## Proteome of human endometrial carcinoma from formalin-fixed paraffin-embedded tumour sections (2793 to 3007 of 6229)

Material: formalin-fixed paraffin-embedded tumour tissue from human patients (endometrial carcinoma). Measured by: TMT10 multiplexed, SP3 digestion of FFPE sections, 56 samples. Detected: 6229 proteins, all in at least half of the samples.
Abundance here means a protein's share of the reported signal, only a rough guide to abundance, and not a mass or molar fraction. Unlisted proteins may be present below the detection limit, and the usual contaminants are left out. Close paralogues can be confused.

SUGP1 (SURP and G-patch domain-containing protein 1): 68 ppm; IGKV4-1 (Immunoglobulin kappa variable 4-1): 68 ppm; RRM1 (Ribonucleoside-diphosphate reductase large subunit): 68 ppm; RBM47 (RNA-binding protein 47): 68 ppm; ENDOD1 (Endonuclease domain-containing 1 protein): 68 ppm; PALMD (Palmdelphin): 68 ppm; KPNA1 (Importin subunit alpha-5): 68 ppm; TRMT1 (tRNA (guanine(26)-N(2))-dimethyltransferase): 68 ppm.
DEPTOR (DEP domain-containing mTOR-interacting protein): 68 ppm; MTARC2 (Mitochondrial amidoxime reducing component 2): 68 ppm; MICALL2 (MICAL-like protein 2): 68 ppm; PTER (N-acetyltaurine hydrolase): 68 ppm; TRMT6 (tRNA (adenine(58)-N(1))-methyltransferase non-catalytic subunit TRM6): 68 ppm; KIAA1671 (Uncharacterized protein KIAA1671): 68 ppm; SUPV3L1 (ATP-dependent RNA helicase SUPV3L1, mitochondrial): 68 ppm; ZNF512B (Zinc finger protein 512B): 68 ppm.
NME3 (Nucleoside diphosphate kinase 3): 68 ppm; EMILIN3 (EMILIN-3): 68 ppm; ERGIC3 (Endoplasmic reticulum-Golgi intermediate compartment protein 3): 68 ppm; MRPL1 (Large ribosomal subunit protein uL1m): 68 ppm; WTAP (Pre-mRNA-splicing regulator WTAP): 68 ppm; ELOC (Elongin-C): 68 ppm; ARHGAP25 (Rho GTPase-activating protein 25): 68 ppm; ZCCHC8 (Zinc finger CCHC domain-containing protein 8): 68 ppm.
SP1 (Transcription factor Sp1): 68 ppm; CLIC4 (Chloride intracellular channel protein 4): 68 ppm; EPHX2 (Bifunctional epoxide hydrolase 2): 68 ppm; MOB1B (MOB kinase activator 1B): 68 ppm; SLC25A4 (ADP/ATP translocase 1): 67 ppm; CLCC1 (Chloride channel CLIC-like protein 1): 67 ppm; NDUFS2 (NADH dehydrogenase [ubiquinone] iron-sulfur protein 2, mitochondrial): 67 ppm; YTHDC2 (3'-5' RNA helicase YTHDC2): 67 ppm.
MTX1 (Metaxin-1): 67 ppm; CENPV (Centromere protein V): 67 ppm; OAT (Ornithine aminotransferase, mitochondrial): 67 ppm; IFIT3 (Interferon-induced protein with tetratricopeptide repeats 3): 67 ppm; LHPP (Phospholysine phosphohistidine inorganic pyrophosphate phosphatase): 67 ppm; TRIM22 (E3 ubiquitin-protein ligase TRIM22): 67 ppm; DUSP3 (Dual specificity protein phosphatase 3): 67 ppm; FDX1 (Adrenodoxin, mitochondrial): 67 ppm.
CA1 (Carbonic anhydrase 1): 67 ppm; ATM (Serine-protein kinase ATM): 67 ppm; BACC1 (BPTF-associated chromatin complex component 1): 67 ppm; ADIRF (Adipogenesis regulatory factor): 67 ppm; AP1M2 (AP-1 complex subunit mu-2): 67 ppm; ELF1 (ETS-related transcription factor Elf-1): 67 ppm; AGPAT3 (1-acyl-sn-glycerol-3-phosphate acyltransferase gamma): 67 ppm; GNG5 (Guanine nucleotide-binding protein G(I)/G(S)/G(O) subunit gamma-5): 67 ppm.
STRN3 (Striatin-3): 67 ppm; PSMB9 (Proteasome subunit beta type-9): 67 ppm; TOMM40 (Mitochondrial import receptor subunit TOM40 homolog): 67 ppm; TBRG4 (FAST kinase domain-containing protein 4): 66 ppm; DPP9 (Dipeptidyl peptidase 9): 66 ppm; NKRF (NF-kappa-B-repressing factor): 66 ppm; CD14 (Monocyte differentiation antigen CD14): 66 ppm; SCYL2 (SCY1-like protein 2): 66 ppm.
USP16 (Ubiquitin carboxyl-terminal hydrolase 16): 66 ppm; PLGRKT (Plasminogen receptor (KT)): 66 ppm; CD59 (CD59 glycoprotein): 66 ppm; CCDC88C (Protein Daple): 66 ppm; GPX3 (Glutathione peroxidase 3): 66 ppm; AHDC1 (Transcription factor Gibbin): 66 ppm; CHGA (Chromogranin-A): 66 ppm; YES1 (Tyrosine-protein kinase Yes): 66 ppm.
ISCU (Iron-sulfur cluster assembly enzyme ISCU): 66 ppm; MAP2K2 (Dual specificity mitogen-activated protein kinase kinase 2): 66 ppm; GLS (Glutaminase kidney isoform, mitochondrial): 66 ppm; PXDN (Peroxidasin homolog): 66 ppm; ESRP2 (Epithelial splicing regulatory protein 2): 66 ppm; ITPK1 (Inositol-tetrakisphosphate 1-kinase): 65 ppm; CES1 (Liver carboxylesterase 1): 65 ppm; PRPF38B (Pre-mRNA-splicing factor 38B): 65 ppm.
AGPAT5 (1-acyl-sn-glycerol-3-phosphate acyltransferase epsilon): 65 ppm; ITGB5 (Integrin beta-5): 65 ppm; GSTM3 (Glutathione S-transferase Mu 3): 65 ppm; IDO1 (Indoleamine 2,3-dioxygenase 1): 65 ppm; IPO4 (Importin-4): 65 ppm; RRAS (Ras-related protein R-Ras): 65 ppm; DNAJB6 (DnaJ homolog subfamily B member 6): 65 ppm; CHD8 (Chromodomain-helicase-DNA-binding protein 8): 65 ppm.
NHP2 (H/ACA ribonucleoprotein complex subunit 2): 65 ppm; NDUFA9 (NADH dehydrogenase [ubiquinone] 1 alpha subcomplex subunit 9, mitochondrial): 65 ppm; WDR70 (WD repeat-containing protein 70): 65 ppm; CAMSAP2 (Calmodulin-regulated spectrin-associated protein 2): 65 ppm; RPRD1B (Regulation of nuclear pre-mRNA domain-containing protein 1B): 65 ppm; GSTZ1 (Maleylacetoacetate isomerase): 65 ppm; RNF214 (RING finger protein 214): 65 ppm; NUDT9 (ADP-ribose pyrophosphatase, mitochondrial): 65 ppm.
ACBD5 (Acyl-CoA-binding domain-containing protein 5): 65 ppm; YARS2 (Tyrosine--tRNA ligase, mitochondrial): 65 ppm; SRSF10 (Serine/arginine-rich splicing factor 10): 64 ppm; SLC1A5 (Neutral amino acid transporter B(0)): 64 ppm; SRPK1 (SRSF protein kinase 1): 64 ppm; GOSR1 (Golgi SNAP receptor complex member 1): 64 ppm; UBA7 (Ubiquitin-like modifier-activating enzyme 7): 64 ppm; ANKLE2 (Ankyrin repeat and LEM domain-containing protein 2): 64 ppm.
NOSIP (Nitric oxide synthase-interacting protein): 64 ppm; ZMPSTE24 (CAAX prenyl protease 1 homolog): 64 ppm; SNU13 (NHP2-like protein 1): 64 ppm; CD276 (CD276 antigen): 64 ppm; MRPS18A (Large ribosomal subunit protein mL66): 64 ppm; MSH3 (DNA mismatch repair protein Msh3): 64 ppm; ZNF207 (BUB3-interacting and GLEBS motif-containing protein ZNF207): 64 ppm; TRRAP (Transformation/transcription domain-associated protein): 64 ppm.
SLC30A1 (Proton-coupled zinc antiporter SLC30A1): 64 ppm; PPCS (Phosphopantothenate--cysteine ligase): 64 ppm; APPL2 (DCC-interacting protein 13-beta): 64 ppm; AMT (Aminomethyltransferase, mitochondrial): 64 ppm; RIPK2 (Receptor-interacting serine/threonine-protein kinase 2): 64 ppm; RBM12B (RNA-binding protein 12B): 64 ppm; THEM6 (Protein THEM6): 64 ppm; HEATR5B (HEAT repeat-containing protein 5B): 64 ppm.
NDUFAF2 (NADH dehydrogenase [ubiquinone] 1 alpha subcomplex assembly factor 2): 64 ppm; SHC1 (SHC-transforming protein 1): 64 ppm; VPS36 (Vacuolar protein-sorting-associated protein 36): 64 ppm; GOLIM4 (Golgi integral membrane protein 4): 64 ppm; FHOD1 (FH1/FH2 domain-containing protein 1): 63 ppm; BAG5 (BAG family molecular chaperone regulator 5): 63 ppm; CXADR (Coxsackievirus and adenovirus receptor): 63 ppm; SDSL (Serine dehydratase-like): 63 ppm.
H1-1 (Histone H1.1): 63 ppm; NCEH1 (Neutral cholesterol ester hydrolase 1): 63 ppm; POGLUT3 (Protein O-glucosyltransferase 3): 63 ppm; MYO5C (Unconventional myosin-Vc): 63 ppm; DPP4 (Dipeptidyl peptidase 4): 63 ppm; NDC1 (Nucleoporin NDC1): 63 ppm; RALB (Ras-related protein Ral-B): 63 ppm; ABHD10 (Palmitoyl-protein thioesterase ABHD10, mitochondrial): 63 ppm.
CDC42EP1 (Cdc42 effector protein 1): 63 ppm; REPS2 (RalBP1-associated Eps domain-containing protein 2): 63 ppm; NHSL3 (NHS-like protein 3): 63 ppm; SMAP2 (Stromal membrane-associated protein 2): 63 ppm; MARK3 (MAP/microtubule affinity-regulating kinase 3): 63 ppm; RANBP17 (Ran-binding protein 17): 63 ppm; ZDHHC5 (Palmitoyltransferase ZDHHC5): 63 ppm; ELN (Elastin): 63 ppm.
RAB35 (Ras-related protein Rab-35): 63 ppm; NPEPL1 (Probable aminopeptidase NPEPL1): 63 ppm; STAMBP (STAM-binding protein): 63 ppm; CSNK1A1 (Casein kinase I isoform alpha): 63 ppm; CPPED1 (Serine/threonine-protein phosphatase CPPED1): 63 ppm; NFS1 (Cysteine desulfurase): 63 ppm; SLC3A2 (Amino acid transporter heavy chain SLC3A2): 63 ppm; HK3 (Hexokinase-3): 63 ppm.
HMGCS1 (Hydroxymethylglutaryl-CoA synthase, cytoplasmic): 63 ppm; DHRS1 (Dehydrogenase/reductase SDR family member 1): 62 ppm; APOOL (MICOS complex subunit MIC27): 62 ppm; TRIM21 (E3 ubiquitin-protein ligase TRIM21): 62 ppm; DPT (Dermatopontin): 62 ppm; ZMYM2 (Zinc finger MYM-type protein 2): 62 ppm; LENG8 (Leukocyte receptor cluster member 8): 62 ppm; UBAP1 (Ubiquitin-associated protein 1): 62 ppm.
POLR2C (DNA-directed RNA polymerase II subunit RPB3): 62 ppm; RBPMS (RNA-binding protein with multiple splicing): 62 ppm; NRDC (Nardilysin): 62 ppm; SLC2A1 (Solute carrier family 2, facilitated glucose transporter member 1): 62 ppm; HOOK1 (Protein Hook homolog 1): 62 ppm; ELMO1 (Engulfment and cell motility protein 1): 62 ppm; ARHGEF11 (Rho guanine nucleotide exchange factor 11): 62 ppm; OCRL (Inositol polyphosphate 5-phosphatase OCRL): 62 ppm.
DCTN5 (Dynactin subunit 5): 62 ppm; VPS50 (Syndetin): 62 ppm; UBE2Z (Ubiquitin-conjugating enzyme E2 Z): 62 ppm; MBD3 (Methyl-CpG-binding domain protein 3): 62 ppm; BTAF1 (TATA-binding protein-associated factor 172): 62 ppm; KANK1 (KN motif and ankyrin repeat domain-containing protein 1): 62 ppm; TACC2 (Transforming acidic coiled-coil-containing protein 2): 62 ppm; BAZ1A (Bromodomain adjacent to zinc finger domain protein 1A): 62 ppm.
PRKACB (cAMP-dependent protein kinase catalytic subunit beta): 62 ppm; USE1 (Vesicle transport protein USE1): 62 ppm; MAPK9 (Mitogen-activated protein kinase 9): 62 ppm; KIFBP (KIF-binding protein): 62 ppm; RALGAPB (Ral GTPase-activating protein subunit beta): 62 ppm; FCHO2 (F-BAR domain only protein 2): 62 ppm; ATP6V1D (V-type proton ATPase subunit D): 62 ppm; ALOX5AP (Arachidonate 5-lipoxygenase-activating protein): 62 ppm.
GTF3C4 (General transcription factor 3C polypeptide 4): 62 ppm; H3-3A (Histone H3.3): 61 ppm; NOP9 (Nucleolar protein 9): 61 ppm; VPS33B (Vacuolar protein sorting-associated protein 33B): 61 ppm; AAAS (Aladin): 61 ppm; EEFSEC (Selenocysteine-specific elongation factor): 61 ppm; RPTOR (Regulatory-associated protein of mTOR): 61 ppm; KANK3 (KN motif and ankyrin repeat domain-containing protein 3): 61 ppm.
TMED4 (Transmembrane emp24 domain-containing protein 4): 61 ppm; NAV1 (Neuron navigator 1): 61 ppm; MRPL17 (Large ribosomal subunit protein bL17m): 61 ppm; AQR (RNA helicase aquarius): 61 ppm; TRIM56 (E3 ubiquitin-protein ligase TRIM56): 61 ppm; GALNT3 (Polypeptide N-acetylgalactosaminyltransferase 3): 61 ppm; INTS13 (Integrator complex subunit 13): 61 ppm; SOX17 (Transcription factor SOX-17): 61 ppm.
DHX8 (ATP-dependent RNA helicase DHX8): 61 ppm; DNAAF5 (Dynein axonemal assembly factor 5): 61 ppm; RBMXL1 (RNA binding motif protein, X-linked-like-1): 61 ppm; DYSF (Dysferlin): 61 ppm; UFD1 (Ubiquitin recognition factor in ER-associated degradation protein 1): 61 ppm; RPLP1 (Large ribosomal subunit protein P1): 61 ppm; PAAF1 (Proteasomal ATPase-associated factor 1): 61 ppm; MED16 (Mediator of RNA polymerase II transcription subunit 16): 61 ppm.
MX2 (Interferon-induced GTP-binding protein Mx2): 61 ppm; FSTL1 (Follistatin-related protein 1): 61 ppm; TIMM10 (Mitochondrial import inner membrane translocase subunit Tim10): 61 ppm; ZKSCAN1 (Zinc finger protein with KRAB and SCAN domains 1): 61 ppm; BMS1 (Ribosome biogenesis protein BMS1 homolog): 61 ppm; OS9 (Protein OS-9): 61 ppm; SNX4 (Sorting nexin-4): 61 ppm; AFAP1 (Actin filament-associated protein 1): 61 ppm.
OSBPL10 (Oxysterol-binding protein-related protein 10): 61 ppm; NECAP1 (Adaptin ear-binding coat-associated protein 1): 61 ppm; CSNK2B (Casein kinase II subunit beta): 61 ppm; SEPTIN8 (Septin-8): 61 ppm; PSMB8 (Proteasome subunit beta type-8): 61 ppm; UAP1 (UDP-N-acetylhexosamine pyrophosphorylase): 61 ppm; SCAMP2 (Secretory carrier-associated membrane protein 2): 60 ppm.